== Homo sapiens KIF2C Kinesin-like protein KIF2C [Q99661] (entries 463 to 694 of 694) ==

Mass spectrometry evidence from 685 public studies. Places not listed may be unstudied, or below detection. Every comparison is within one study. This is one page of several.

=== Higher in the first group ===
• small extracellular vesicles from the supernatant of human iPSC-derived astrocytes; JC polyomavirus infection (day 28) vs mock infection: quantified only in JCPyV D28 (n=4)
• human induced pluripotent stem cells differentiated into keratinocytes in culture; passage 0 vs day 17 of differentiation: 1.6x (n=5)
• human K029A melanoma cells; pitavastatin plus GGPP vs pitavastatin alone, in BRAF-inhibitor resistant cells: 2x (n=3)
• early-stage non-small cell lung cancer tumours; squamous cell carcinoma vs adenocarcinoma: 1.4x (n=32)
• early-stage non-small cell lung cancer tumours; large cell carcinoma vs adenocarcinoma: 1.6x (n=22)
• early-stage non-small cell lung cancer tumours; large cell neuroendocrine carcinoma vs adenocarcinoma: 2.3x (n=10)
• human MCF7 breast cancer cells; tamoxifen-resistant (TAMR) vs parental, both serum-starved and unstimulated: 1.5x (n=3)
• human MDA-MB-231 breast cancer cells; Melbourne Medium vs conventional DMEM, both in 2D culture: 2.2x (n=4)
• human MDA-MB-231 breast cancer cells; CX-5461 (18 h) vs untreated: 1.5x (n=5)
• human MDA-MB-231 triple-negative breast cancer cells; TR-57 (150 nM, 48 h) vs DMSO vehicle: 2.7x (n=11)
• human MDA-MB-231 breast cancer cells vs human MCF-10A breast epithelial cells; MDA-MB-231 triple-negative breast cancer cells vs non-tumorigenic MCF-10A cells: 5.3x (n=9)
• human MEL202 uveal melanoma cells with SF3B1 R625G mutation; talazoparib (50 nM, 48 h) vs DMSO: 1.8x (n=3)
• human PSN1 pancreatic cancer cells; JNJ-64619178 plus indisulam (96 h) vs DMSO: 1.7x (n=8)
• human RD embryonal rhabdomyosarcoma cells; STAU1 knockdown vs control: 2.6x (n=3)
• human RWPE-1 benign prostate epithelial cells; KSFM vs MEM culture medium in RWPE-1 cells: 2.4x (n=3)
• human SKOV3-IP1 ovarian cancer cells; 500 nM decitabine vs untreated: 1.9x (n=3)
• human SW620 colorectal adenocarcinoma cells expressing HLA-A*03:01; chemotherapy vs DMSO: 1.6x (n=3)
• in vitro stimulated primary human T cells; chronic vs acute stimulation at day 6: 1.5x (n=3)
• human U251 glioblastoma cells; 10 µM ALGERNON (72 h) vs untreated: 2x (n=3)
• human U251 glioblastoma cells under continuous temozolomide treatment; temozolomide for 21 days vs untreated: 1.7x (n=5)
• human U-2 OS osteosarcoma cells; CPSF6 knockdown vs non-silencing control, both at 32 °C: 2.7x (n=4)
• human U-2 OS osteosarcoma cells; 32 °C vs 37 °C in CPSF6 knockdown cells: 2.5x (n=4)
• chromatin fraction of human U2OS cells; H2O2 (60 min) vs untreated: 1.6x (n=4)

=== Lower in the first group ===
• human 1BR3-hTERT immortalized fibroblasts; 6 Gy irradiation (48 h) vs untreated, in PBRM1 knockout cells: 2.7x (n=2)
• human A375 melanoma cells; gemcitabine plus JNK-IN-8 vs gemcitabine alone: 2x (n=3)
• human A375 melanoma cells; vemurafenib (24 h) vs untreated: 3.4x (n=3)
• human A375 melanoma cells; riboflavin-deficient vs 1 µM riboflavin medium, 144 h: 2.4x (n=5)
• human A431 epidermoid carcinoma cells; gefitinib (48 h) vs untreated, both with control siRNA: 1.7x (n=3)
• human A549 cells; PR8 wild-type influenza A virus infection vs mock: 1.6x (n=6)
• human A549 cells; PR8 virus with NS1 F103/M106 infection vs mock: 2.7x (n=6)
• human A549 lung adenocarcinoma cells; bleomycin (60 ug/mL, 72 h) vs DMSO control: 6.3x (n=5)
• human A549 lung carcinoma cells; cisplatin vs dimethylformamide vehicle: 2.6x (n=5)
• human A549-ACE2 cells; tubercidin vs DMSO, SARS-CoV-2 infected: 2.2x (n=4)
• differentiated polarized monolayers of human ARPE-19 cells; LPS (24 h) vs untreated: 1.6x (n=3)
• human BT474 breast cancer cells; 20 µM E2 vs untreated: 3.2x (n=4)
• human CD4+ T cells infected in vitro with wild-type HIV-1; tazemetostat vs DMSO, wild-type HIV-1 infection: 1.6x (n=6)
• human cerebral organoids derived from stem cells; day 25 vs day 0 of differentiation: 2.1x (n=4)
• human cerebral organoids derived from stem cells; day 43 vs day 0 of differentiation: 2.4x (n=4)
• human cerebral organoids derived from stem cells; day 70 vs day 0 of differentiation: 3x (n=4)
• human cerebral organoids derived from stem cells; day 120 vs day 0 of differentiation: 3x (n=4)
• human CHLA-10 Ewing sarcoma cells with doxycycline-inducible EWSR1-FLI1 shRNA; doxycycline-induced EWSR1-FLI1 knockdown vs untreated: 1.9x (n=3)
• primary human intrahepatic cholangiocytes grown in culture; 3 µM Compound X (18 h) vs DMSO vehicle: 1.6x (n=3)
• cortical neurons differentiated from human induced pluripotent stem cells vs neural progenitor cells differentiated from human induced pluripotent stem cells; neurons vs neural progenitor cells: 5.5x (n=6)
• 10-week cortical organoids differentiated from human induced pluripotent stem cells vs human induced pluripotent stem cells (UCLiOO017-A-1 line); cortical organoids (IDMA medium) vs undifferentiated iPSCs: quantified only in iPSC (n=3)
• human cultured cell line; 17-AAG vs DMSO, in CHIP knockout cells: 1.9x (n=3)
• cultured human cells (FamB set); Torin vs DMSO: 1.4x (n=4)
• cultured human cells; FBL knockdown vs scrambled control, 96 h: 1.4x (n=3)
• human neural stem cells differentiated in culture for 14 days vs human neural stem cells in culture; 14 days of differentiation (PBS) vs undifferentiated: 2.1x (n=3)
• embryoid bodies differentiated from human hi12 iPSCs vs human hi12 induced pluripotent stem cells; embryoid bodies vs iPSCs: 1.6x (n=3)
• embryoid bodies differentiated from human H9 embryonic stem cells vs human H9 embryonic stem cells; embryoid body differentiation vs undifferentiated stem cells: 1.4x (n=3)
• embryoid bodies differentiated from human HS980 embryonic stem cells vs human HS980 embryonic stem cells; embryoid body differentiation vs undifferentiated stem cells: 1.9x (n=3)
• FACS-sorted erythroid cells from in vitro differentiation of human CD34+ hematopoietic stem and progenitor cells; orthochromatic stage vs polychromatophilic stage: 1.8x (n=4)
• human EW-22 Ewing sarcoma cells with doxycycline-inducible EWSR1-FLI1 shRNA; doxycycline-induced EWSR1-FLI1 knockdown vs untreated: 1.9x (n=3)
• human EW-3 Ewing sarcoma cells with doxycycline-inducible EWSR1-ERG shRNA; doxycycline-induced EWSR1-ERG knockdown vs untreated: 1.9x (n=3)
• human EW-7 Ewing sarcoma cells with doxycycline-inducible EWSR1-FLI1 shRNA; doxycycline-induced EWSR1-FLI1 knockdown vs untreated: 2x (n=3)
• patient-derived GNS166 glioma stem cells cultured as adherent neural stem cell cultures; 5 µM FRB44 vs untreated: 3.1x (n=4)
• patient-derived GNS166 glioma stem cells cultured as adherent neural stem cell cultures; 5 µM FRB56 vs untreated: 3.1x (n=4)
• human GSC456 glioblastoma stem cells; YRDC knockdown vs control knockdown, both in high threonine medium: 2.2x (n=4)
• human HCC827 lung adenocarcinoma cells; gefitinib-resistant HCC827/GR vs parental HCC827: 4.7x (n=3)
• human HCCLM3 hepatocellular carcinoma cells; TGFB1 (10 ng/mL, 48 h) vs untreated: 3.4x (n=3)
• human HCT116 colorectal cancer cells; miR-497-5p mimic vs negative control mimic: 2.7x (n=3)
• human HCT116 colon cancer cells; 40 µM berberine vs DMSO control: 2.1x (n=3, technical repeats)
• human HCT116 cells; indisulam (24 h) vs DMSO: 1.9x (n=6)
• human Hs578T breast cancer cells; CD44 siRNA knockdown vs control: 1.5x (n=3)
• human HT-1080 fibrosarcoma cells; miR-940 overexpression vs control pre-miR transfection: 4x (n=4)
• human HT29 colorectal cancer cells; PHD2 and GSTP1 double knockout vs control: 2.9x (n=3)
• human Huh7.5 hepatoma cells transduced with lentivirus; Zika virus infection vs mock, in empty-vector control cells: 1.9x (n=4)
• human Huh7.5 hepatoma cells transduced with lentivirus; dengue virus 2 infection vs mock, in empty-vector control cells: 2x (n=5)
• NP-40-insoluble fraction of human IMR90 lung fibroblasts; replicative senescent vs proliferative: 2.9x (n=4)
• NP-40-insoluble fraction of human IMR90 lung fibroblasts; replicative senescent vs proliferative, both ATP-supplemented: 2.9x (n=4)
• NP-40-soluble fraction of human IMR90 lung fibroblasts; replicative senescent vs proliferative: 2.2x (n=4)
• NP-40-soluble fraction of human IMR90 lung fibroblasts; replicative senescent vs proliferative, both ATP-supplemented: 1.8x (n=4)
• total lysate of human IMR90 lung fibroblasts; replicative senescent vs proliferative: 2.3x (n=4)
• proliferative early-passage human IMR90 lung fibroblasts; serum starvation (0.01% FBS, 1 day) vs complete medium: 8.9x (n=3)
• proliferative early-passage human IMR90 lung fibroblasts; hydrogen peroxide (2 h, lysed 24 h later) vs untreated: 2.6x (n=3)
• human IMR90 lung fibroblasts; replicative senescence vs proliferative cells: 2.1x (n=4)
• induced hepatocytes differentiated from human iPSCs in culture vs human induced pluripotent stem cells; induced hepatocytes vs iPSCs, both control: quantified only in iPSC control (n=5)
• human hiPSC-derived Ngn2-induced neurons vs human hiPSCs; Ngn2-induced neurons (18 days) vs hiPSCs: 8.3x (n=2)
• H9 human embryonic stem cells differentiating into induced neurons by NGN2 induction; day 1 vs day 0 of neuronal differentiation: 2.2x (n=2)
• H9 human embryonic stem cells differentiating into induced neurons by NGN2 induction; day 2 vs day 0 of neuronal differentiation: 2.3x (n=2)
• H9 human embryonic stem cells differentiating into induced neurons by NGN2 induction; day 4 vs day 0 of neuronal differentiation: 5.1x (n=2)
• H9 human embryonic stem cells differentiating into induced neurons by NGN2 induction; day 6 vs day 0 of neuronal differentiation: 4.9x (n=2); this study has 3 more such comparisons
• human iPSC-derived NGN2-induced glial-free excitatory neurons (igNeurons) differentiated from iPSCs; 9 days of differentiation vs undifferentiated iPSCs: 6.5x (n=3)
• human iPSC-derived NGN2-induced glial-free excitatory neurons (igNeurons) differentiated from iPSCs; day 40 neurons vs undifferentiated iPSCs: quantified only in iPSC day 0 (n=3)
• human iPSC-derived cells carrying doxycycline-inducible NGN2, cultured feeder-free; day 7 of neuronal induction vs undifferentiated iPSCs: 12x (n=3)
• human iPSC-derived cells carrying doxycycline-inducible NGN2, cultured feeder-free; day 14 of neuronal induction vs undifferentiated iPSCs: 5.6x (n=3)
• human iPSC-derived cardiomyocytes; day 60 vs day 5 of maturation, wild type: 7.8x (n=3)
• human iPSC-derived cardiomyocytes; day 60 vs day 5 of maturation, cTnC D65A mutant: 19x (n=3)
• human induced pluripotent stem cells differentiated into keratinocytes in culture; day 17 of differentiation vs day 0: 7.9x (n=5)
• human KOLF2.1J iPSCs differentiated into neurons in culture; day 3 of neuronal differentiation vs undifferentiated iPSCs: 2.2x (n=5)
• human KOLF2.1J iPSCs differentiated into neurons in culture; day 7 of neuronal differentiation vs undifferentiated iPSCs: 44x (n=5)
• human KOLF2.1J iPSCs differentiated into neurons in culture; day 10 of neuronal differentiation vs undifferentiated iPSCs: 24x (n=5)
• human KOLF2.1J iPSCs differentiated into neurons in culture; day 14 of neuronal differentiation vs undifferentiated iPSCs: 34x (n=5)
• human KOLF2.1J iPSCs differentiated into neurons in culture; day 21 of neuronal differentiation vs undifferentiated iPSCs: 22x (n=5)
• human NGN3-inducible iPSC-derived neurons (NGN3m line) differentiated in culture; day 3 vs day 0 of doxycycline-induced NGN3 differentiation: 1.9x (n=3)
• human NGN3-inducible iPSC-derived neurons (NGN3m line) differentiated in culture; day 5 vs day 0 of doxycycline-induced NGN3 differentiation: 6x (n=3)
• human NGN3-inducible iPSC-derived neurons (NGN3m line) differentiated in culture; day 5 vs day 3 of doxycycline-induced NGN3 differentiation: 3.1x (n=3)
• human Ff-I01 iPSCs differentiated into hepatocyte-like cells in 2D culture; day 4 of differentiation vs day 0 iPSCs: 3.9x (n=2)
• human Ff-I01 iPSCs differentiated into hepatocyte-like cells in 2D culture; day 7 of differentiation vs day 0 iPSCs: 3.1x (n=3)
• human Ff-I01 iPSCs differentiated into hepatocyte-like cells in 2D culture; day 9 of differentiation vs day 0 iPSCs: 3.3x (n=3)
• human Ff-I01 iPSCs differentiated into hepatocyte-like cells in 2D culture; day 11 of differentiation vs day 0 iPSCs: 6.1x (n=3); this study has 3 more such comparisons
• human K029A melanoma cells; pitavastatin (24 h) vs DMSO, in BRAF-inhibitor resistant cells: 2x (n=3)
• chronically BRAF-inhibitor adapted human K029A melanoma cells; pitavastatin (24 h) vs DMSO, in LacZ-expressing cells: 1.6x (n=3)
• human K562 cells with SNORD127 gene inactivated; PMA vs untreated, in SNORD127-inactivated cells: 2.4x (n=3)
• human K562 cells with SNORD98 gene inactivated; PMA vs untreated, in SNORD98-inactivated cells: 2x (n=4)
• human K562 cells with SNORD91A gene inactivated; PMA vs untreated, in SNORD91A-inactivated cells: 3.1x (n=4)
• lysosomes isolated by Lyso-IP from human K562 CRISPRi cells (total lysosomal extract); ATP6V1E1 knockdown vs non-targeting control: 2.1x (n=3)
• human K562 chronic myeloid leukemia cells and their imatinib-resistant derivative ImR; imatinib vs untreated in K562: 1.5x (n=4)
• immortalized human KM155C25 skeletal muscle satellite cells; differentiation day 1 (24 h) vs proliferating myoblasts (day -1): 2x (n=3)
• immortalized human KM155C25 skeletal muscle satellite cells; differentiation day 2 (48 h) vs proliferating myoblasts (day -1): 4.1x (n=3)
• immortalized human KM155C25 skeletal muscle satellite cells; differentiation day 3 (72 h) vs proliferating myoblasts (day -1): 4.3x (n=3)
• immortalized human KM155C25 skeletal muscle satellite cells; differentiation day 4 (96 h) vs proliferating myoblasts (day -1): 4.4x (n=3)
• human LNCaP prostate cancer cells vs human RWPE-1 benign prostate epithelial cells; LNCaP prostate cancer cells vs benign RWPE-1 cells, both in MEM: 1.6x (n=3)
• human LUHMES cells differentiated towards neurons in culture; day 15 of differentiation vs day 0, wild type: 7.8x (n=3)
• human MCF-7 breast cancer cells; FGF2 (24 h) vs control: 1.8x (n=3)
• human MCF-7 breast cancer cells; FGF4 (24 h) vs control: 1.5x (n=3)
• human MCF7 breast cancer cells; STARD7 shRNA knockdown vs control shRNA: 4.9x (n=3)
• human MDA-MB-231 breast cancer cells; CD44 siRNA knockdown vs control: 1.3x (n=3)
• human MDA-MB-231 breast cancer cells; palbociclib (7 days) vs DMSO, in serum-containing medium: 3.5x (n=2)
• human MDA-MB-231 breast cancer cells; palbociclib (7 days) vs DMSO, serum-free medium for the last 24 h: 2.8x (n=3)
• serum-free culture medium of human MDA-MB-231 breast cancer cells; palbociclib (7 days) vs DMSO: 1.9x (n=3)
• human MDA-MB-231 breast cancer cells; 500 nM HSND80 (24 h) vs DMSO: 2.1x (n=4)
• Mel-167 circulating melanoma tumor cell line with doxycycline-inducible CTTN shRNA; doxycycline-induced CTTN knockdown vs uninduced: 4.3x (n=3)
• human mesenchymal stem cells during induced adipogenic differentiation; day 2 vs day 0 of adipogenic induction, no inhibitor: 2.7x (n=3)
• human MIA PaCa-2 pancreatic cancer cells; JPH203 vs untreated: 1.6x (n=3)
• human MM.1S multiple myeloma cells; palbociclib (24 h) vs DMSO: 2.4x (n=2)
• human MM.1S multiple myeloma cells; YKL-06-102 (24 h) vs DMSO: 1.9x (n=2)
• human MM.1S multiple myeloma cells; E14 (1 µM, 18 h) vs DMSO: 1.9x (n=4)
• human MO3.13 oligodendroglial cell line; PMA (96 h) vs untreated: 1.6x (n=3)
• human MO3.13 oligodendroglial cell line; PMA vs untreated: 1.6x (n=3)
• human MOLM-14 acute myeloid leukemia cells; 100 nM crenolanib vs DMSO control: 1.6x (n=3)
• human MOLM-14 acute myeloid leukemia cells; crenolanib plus HPI-1 combination vs DMSO control: 1.9x (n=3)
• extracellular vesicles secreted by human MOLM-14 acute myeloid leukemia cells; 100 nM crenolanib vs DMSO control: 2.6x (n=3)
• extracellular vesicles secreted by human MOLM-14 acute myeloid leukemia cells; 10 nM crenolanib plus 50 nM HPI-1 vs DMSO control: 2x (n=3)
• human MP41 uveal melanoma cells expressing Cas9 with a doxycycline-inducible CDS2 sgRNA; doxycycline-induced CDS2 knockout vs DMSO vehicle: 1.4x (n=3)
• human NB1 neuroblastoma cells; ALKAL2 with lorlatinib vs ALKAL2 alone, 24 h: 1.7x (n=2)
• neural progenitor cells differentiated from human induced pluripotent stem cells vs human induced pluripotent stem cells; neural progenitor cells vs pluripotent stem cells: 2.9x (n=6)
• 3D neural stem cell spheroids derived from human SBAD2 iPSCs by neural induction vs human SBAD2 induced pluripotent stem cells; day 21 neural stem cells vs day 0 iPSCs: 1.6x (n=5)
• human OCI-Ly18 diffuse large B cell lymphoma cells; DOT1L inhibitor plus EZH2 inhibitor vs DMSO: 2.1x (n=4)
• human OMM2.5 uveal melanoma cells expressing Cas9 with a doxycycline-inducible CDS2 sgRNA; doxycycline-induced CDS2 knockout vs DMSO vehicle: 3.4x (n=3)
• human PANC-1 pancreatic cancer cells; RMC-7977 (24 h) vs DMSO: 2.2x (n=3)
• human PANC-1 pancreatic cancer cells; RMC-7977 (168 h) vs DMSO: 2.8x (n=3)
• human pancreatic ductal adenocarcinoma cells; sotorasib (3 days) vs DMSO: 2x (n=3)
• human pancreatic ductal adenocarcinoma cells; sotorasib (5 days) vs DMSO: 2x (n=3)
• pancreatic cells differentiated in vitro from human embryonic stem cell line HUES8; day 59 duct-like organoids vs day 13 pancreatic progenitors: 2.2x (n=3)
• human PC3 cells; compound T (48 h) vs DMSO: 2.4x (n=3)
• human PC-3 prostate cancer cells; β-boswellic acid (50 µM, 48 h) vs untreated: 5.6x (n=3)
• human ReNcell neural stem cells differentiated into neurons; day 3 vs day 0 of neuronal induction, 2D culture: 11x (n=2)
• human ReNcell neural stem cells differentiated into neurons; day 8 vs day 0 of neuronal induction, 2D culture: 7.6x (n=2)
• human ReNcell neural stem cells differentiated into neurons; day 18 vs day 0 of neuronal induction, 2D culture: 3.9x (n=2)
• human ReNcell neural stem cells differentiated into neurons; day 3 vs day 0 of neuronal induction, 3D culture: 2.5x (n=2); this study has 2 more such comparisons
• human RH-1 Ewing sarcoma cells with doxycycline-inducible EWSR1-FLI1 shRNA; doxycycline-induced EWSR1-FLI1 knockdown vs untreated: 1.7x (n=3)
• human SH-SY5Y neuroblastoma cells; FT671 vs DMSO, undifferentiated: 1.6x (n=3)
• human SH-SY5Y neuroblastoma cells; retinoic acid then retinoic acid plus TPA in 10% FBS for 6 days vs undifferentiated: 1.8x (n=3)
• human SKBR3 cells; 10-fold excess cysteine vs complete medium (24 h): 1.6x (n=3)
• human SK-ES-1 Ewing sarcoma cells with doxycycline-inducible EWSR1-FLI1 shRNA; doxycycline-induced EWSR1-FLI1 knockdown vs untreated: 2x (n=3)
• human pluripotent stem cells differentiating into cerebral organoids; 8 days vs 0 min of differentiation: 1.3x (n=4)
• patient-derived SU-DIPGXIII diffuse midline glioma cells; FB23-2 (8 µM, 24 h) vs DMSO: 4x (n=3)
• human SW620 colorectal adenocarcinoma cells vs human SW480 colorectal adenocarcinoma cells; SW620 vs SW480 cells: 1.5x (n=3)
• intact dorsal forebrain-enriched telencephalic organoids grown from human H9 embryonic stem cells; day 60 vs day 40: 1.3x (n=3)
• human naive pluripotent stem cells differentiated in 2D culture toward trophectoderm; 2% DMSO vs N2B27 medium without DMSO: 1.7x
• human U2OS osteosarcoma cells; Nutlin-3a (24 h) vs DMSO, in parental cells: 2.8x (n=10)
• human U2OS osteosarcoma cells; Nutlin-3a (24 h) vs DMSO, in RFX7 knock-out cells: 3.3x (n=10)
• human UM-Chor1 chordoma cells expressing Cas9; TBXT-inhibiting DARPin D4 vs control DARPin E3_5, both with non-targeting sgRNA: 4.2x (n=3)
• human UM-Chor1 chordoma cells expressing Cas9; TBXT-inhibiting DARPin D4 vs control DARPin E3_5, both with IGFBP3 knockout: quantified only in IGFBP3 KO (n=3)
• human VL-17A cells (HepG2 derivative overexpressing alcohol dehydrogenase and CYP2E1); 100 mM ethanol for 48 h vs untreated: 1.8x (n=5)
• human WaGa Merkel cell carcinoma cells; TA shRNA knockdown vs no knockdown, both with doxycycline for 9 days: quantified only in control (n=3)
• human WERI-RB1 retinoblastoma cells; etoposide-resistant WERI-ETOR vs parental WERI-RB1: 1.6x (n=5)

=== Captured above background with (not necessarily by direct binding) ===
• RIME pull-downs from human 42D enzalutamide-resistant prostate cancer cells; ARNTL pull-down vs IgG, enzalutamide-resistant 42D cells: 2.4x (n=4)
• streptavidin pull-downs of BioID-labelled proteins from human Flp-In T-REx 293 cells; RPAP3 BioID vs EGFP BioID, starvation: 2.5x (n=3)
• anti-IGF2BP3 or control IgG immunoprecipitates from human HCT116 cells; anti-IGF2BP3 pull-down vs control IgG, tunicamycin: 16x (n=3)
• anti-IGF2BP3 or control IgG immunoprecipitates from human HCT116 cells; anti-IGF2BP3 pull-down with RNase wash vs control IgG, DMSO vehicle: 23x (n=3)
• anti-GFP chromatin pull-downs from human HEK293T cells with doxycycline-induced GFP-tagged protein; ZBTB7A-GFP pull-down vs GFP alone: quantified only in ZBTB7A-GFP (n=2)
• anti-GFP pull-downs from human HEK293T cells transiently expressing split-Venus fragments; FAM134C homodimer pull-down vs Venus fragments alone: quantified only in FAM134C homodimer (n=3)
• streptavidin-bead pull-downs from human HEK293T cell lysate; nucleosome pull-down vs empty beads: quantified only in nucleosome (n=3)
• streptavidin-bead pull-downs from human HEK293T cell lysate; chromatosome (unmodified H1.2) pull-down vs empty beads: quantified only in chromatosome unmodified (n=3)
• anti-Flag pull-downs from human HEK293T cells; Flag-p62 pull-down vs empty vector pull-down: 9.8x (n=3)
• anti-FLAG pull-downs from human umbilical vein endothelial cells (HUVECs) transduced with adenovirus; FLAG-TAZ S89A pull-down vs GFP control pull-down: 2.5x (n=3)
• streptavidin pull-downs of biotinylated proteins from human MCF-10A breast epithelial cells stably expressing BioID fusions; NEK5-BioID pull-down vs empty-vector BioID: quantified only in NEK5-BioID (n=3)
• RIME pull-downs from human MCF-7 cells; ERα pull-down vs IgG, both DMSO-treated: quantified only in ER DMSO (n=4)
• RIME pull-downs from human MCF-7 cells; ERα pull-down vs IgG, both dTRIM24-treated: quantified only in ER dTRIM24 (n=4)
• RIME pull-downs from human MCF7 cells; anti-ER pull-down vs rabbit IgG, both DMSO-treated: 14x (n=4)
• human Group 3 medulloblastoma cells; NDP52 IP vs control IP, both irradiated: 5.2x (n=3)
• anti-immunoprecipitates from human Raji cells; anti-ZNF768 antibody pull-down vs anti-Pes1 control antibody pull-down: 31x (n=3)
• nucleic acid affinity pull-downs from lysates of human THP-1 cells; poly(I:C) vs poly(C): quantified only in poly(I:C) (n=4)
• anti-immunoprecipitates from human U2OS cells; anti-ZNF768 antibody pull-down vs anti-Pes1 control antibody pull-down: 2.2x (n=3)
• anti-GFP pull-downs from human U2OS cells; GFP-VPS4a pull-down vs GFP control pull-down: 2.9x (n=3)
• streptavidin pull-downs from human U2OS Flp-In T-REx cells expressing TurboID fusions, induced with tetracycline for 24 h; TurboID-Δ133p53α pull-down vs TurboID alone: 4.5x (n=3)
• streptavidin pull-downs from human U2OS Flp-In T-REx cells expressing TurboID fusions, induced with tetracycline for 24 h; TurboID-Δ40p53α pull-down vs TurboID alone: 12x (n=3)
• streptavidin pull-downs after antibody-targeted ProtA-Turbo biotinylation in human U937 cells; H3K9me3-targeted ProtA-Turbo vs IgG-targeted control: quantified only in H3K9me3 targeted (n=3)

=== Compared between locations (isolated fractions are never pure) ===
• Homo sapiens; embryonal carcinoma cells vs foreskin fibroblasts: quantified only in EC cells (n=3)
• Homo sapiens cultured cells; nucleus vs cytoplasm in mock-infected cells: 1.7x higher (n=4)
• Homo sapiens; embryonic stem cells vs foreskin fibroblasts: quantified only in hESCs (n=3)
• Homo sapiens; fibroblasts vs iPSCs: 3.1x lower (n=3)
• Homo sapiens; foreskin fibroblasts vs H9 embryonic stem cells: 1.8x lower (n=3)
• Homo sapiens; foreskin fibroblasts vs HS980 embryonic stem cells: 2.1x lower (n=3)
• Homo sapiens; immortalized HCMEC/D3 cells vs primary HBMVEC: 2.5x higher (n=3)
• Homo sapiens HEK293F cells; nuclear fraction vs cytoplasmic fraction: 2.4x higher (n=4)
• human HEK293T cells expressing cleavable epitope-tagged REEP5; microsomes vs cell lysate: 1.8x lower (n=3)
• human HEK293T cells expressing cleavable epitope-tagged SEC61b; microsomes vs cell lysate: 1.7x lower (n=3)
• Homo sapiens; HepG2 cells vs PH5CH hepatocytes: 5x lower (n=3)
• Homo sapiens; HT-29 cells vs iPSCs: 1.3x lower (n=3)
• extracellular vesicles from conditioned medium of human Jurkat cells; 30,000 g pellet vs 10,000 g pellet: 1.5x lower (n=3)
• extracellular vesicles from conditioned medium of human Jurkat cells; 100,000 g pellet vs 10,000 g pellet: 2.3x lower (n=3)
• Homo sapiens; KURAMOCHI vs OVSAHO cells: 1.9x lower (n=6)
• human neural stem cells; nucleus vs whole cell input: 2.9x higher (n=4)
• human neural stem cells; nucleus vs cytosol: 4.8x higher (n=4)
• Homo sapiens; RKO cells vs iPSCs: 1.4x lower (n=3)
• Homo sapiens; SCC-25 cells vs HSC-6 cells: 5.5x lower (n=3)

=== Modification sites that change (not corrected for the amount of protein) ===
• S106 phosphorylation (Q99661): human SW-480 colorectal adenocarcinoma cells; LB-100 (4 µM, 12 h) vs untreated: quantified only in LB-100 (n=4)
• S115 phosphorylation (Q99661): human BT-474 cells; 10% serum (10 min) vs untreated: 1.7x higher (n=4)
• S115 phosphorylation (Q99661): human DLD-1 cells; 10% serum (10 min) vs untreated: 2.2x higher (n=4)
• S115 phosphorylation (Q99661): human HaCaT cells; 10% serum (10 min) vs untreated: 2.4x higher (n=4)
• S115 phosphorylation (Q99661): human ML-1 cells; 10% serum (10 min) vs untreated: 1.5x higher (n=4)
• S166 phosphorylation (Q99661): human cardiac myocytes (HCM) in culture; 10% serum (10 min) vs untreated: 5.5x higher (n=4)
• S166 phosphorylation (Q99661): human RPE-1 retinal pigment epithelial cells; DYRK1A(WT)-SFB overexpression vs parental: 1.6x lower (n=4)
• S166 phosphorylation (Q99661): human RPE-1 retinal pigment epithelial cells; kinase-dead DYRK1A(K188R)-SFB vs wild-type DYRK1A-SFB overexpression: 1.8x higher (n=4)
• S187 phosphorylation (Q99661): human BT-474 cells; 10% serum (10 min) vs untreated: 2.8x lower (n=4)
• S187 phosphorylation (Q99661): human ML-1 cells; 10% serum (10 min) vs untreated: 1.5x lower (n=4)
• S187 phosphorylation (Q99661): human retinal pigment epithelial cells; USP7 inhibitor (4 h) vs untreated: 1.7x higher (n=2)
• S187 phosphorylation (Q99661): human retinal pigment epithelial cells; okadaic acid vs untreated: 2.1x higher (n=3)
• S187 phosphorylation (Q99661): human RPE-1 retinal pigment epithelial cells; DYRK1A(WT)-SFB overexpression vs parental: 5.8x lower (n=4)
• S187 phosphorylation (Q99661): human RPE-1 retinal pigment epithelial cells; kinase-dead DYRK1A(K188R)-SFB vs wild-type DYRK1A-SFB overexpression: 5.1x higher (n=4)
• S187 phosphorylation (Q99661): human pluripotent stem cells differentiating into cerebral organoids; 8 days vs 0 min of differentiation: 1.3x lower (n=4)
• S519 phosphorylation (Q99661): human RPE-1 retinal pigment epithelial cells; DYRK1A(WT)-SFB overexpression vs parental: 4.4x lower (n=4)
• S519 phosphorylation (Q99661): human RPE-1 retinal pigment epithelial cells; kinase-dead DYRK1A(K188R)-SFB vs wild-type DYRK1A-SFB overexpression: 4.8x higher (n=4)
• S633 phosphorylation (Q99661): human DLD-1 cells; 10% serum (10 min) vs untreated: 1.6x higher (n=4)
• S633 phosphorylation (Q99661): human PANC-1 pancreatic carcinoma cells; vvDD-IL2 vaccinia virus infection vs mock: 1.7x lower (n=4)
• S95 phosphorylation (Q99661): human PANC-1 pancreatic carcinoma cells; vvDD-IL2 vaccinia virus infection vs mock: 1.5x lower (n=4)
• T87 phosphorylation (Q99661): human pluripotent stem cells differentiating into cerebral organoids; 4 days vs 0 min of differentiation: 1.5x lower (n=4)
• T87 phosphorylation (Q99661): human pluripotent stem cells differentiating into cerebral organoids; 8 days vs 0 min of differentiation: 1.5x lower (n=4)
• Y223 phosphotyrosine (Q99661): human TMD8 lymphoma cells expressing BTK; pirtobrutinib vs DMSO in BTK L528W cells: 1.5x lower (n=3)